Night-time plasma polar metabolites in diabetic db/db versus lean db/m mice

Plasma was collected at ZT17, five hours into the dark phase when mice are active and eating, from 10-month-old male db/db and db/m mice. db/db mice carry two copies of a leptin receptor mutation, which causes overeating, severe obesity and type 2 diabetes-like hyperglycaemia. Their db/m littermate-type controls carry one copy and remain lean.

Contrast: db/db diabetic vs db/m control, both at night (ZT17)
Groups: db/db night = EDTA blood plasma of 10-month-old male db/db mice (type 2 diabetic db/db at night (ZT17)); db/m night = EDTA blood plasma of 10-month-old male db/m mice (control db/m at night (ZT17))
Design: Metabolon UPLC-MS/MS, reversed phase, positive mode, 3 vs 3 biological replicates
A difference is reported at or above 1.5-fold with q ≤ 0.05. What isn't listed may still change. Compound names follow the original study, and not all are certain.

Of 177 compounds compared, 15 were higher and 11 lower in “db/db night” than in “db/m night”.

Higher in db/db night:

| Metabolite | Fold change |
| --- | --- |
| S-Methylcysteine sulfoxide | 8× |
| Trimethylamine N-oxide | 7.3× |
| Formiminoglutamic acid | 5× |
| Spermidine | 3.6× |
| Methionine sulfone | 3.5× |
| Imidazolepropionic acid | 3.1× |
| N-Acetylglucosaminylasparagine | 3× |
| Methyl indole-3-acetate | 3× |
| 1-Methylnicotinamide | 2.5× |
| 4-Hydroxybutyric acid | 2.2× |
| N1-Acetylspermidine or N8-Acetylspermidine | 2.2× |
| Carboxyethyl-GABA | 1.9× |
| N-Methyl-GABA | 1.9× |
| Methylphosphate | 1.7× |
| 4-Guanidinobutanoic acid | 1.7× |

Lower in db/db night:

| Metabolite | Fold change |
| --- | --- |
| gamma-Glutamyl-epsilon-lysine | 7.5× |
| Anserine | 2.9× |
| N-Acetyl-3-methylhistidine | 2.9× |
| Nicotinamide N-oxide | 2.7× |
| Cystathionine | 2.5× |
| Homoarginine | 2.3× |
| beta-Alanine | 2.2× |
| Carnosine | 2.2× |
| 5-Methylthioribose | 2× |
| gamma-Glutamylglycine | 1.9× |
| Betaine | 1.7× |

Trimethylamine N-oxide, a gut-microbe-derived and liver-oxidised metabolite, is 7.3-fold higher in db/db plasma, and imidazolepropionic acid, a microbial histidine product linked to type 2 diabetes, rises 3.1-fold. The muscle histidine dipeptides anserine and carnosine and their building block beta-alanine are lower in db/db mice. The very large drops in guanosine and GMP come from high values in control samples, and nucleotides released from blood cells during handling could contribute.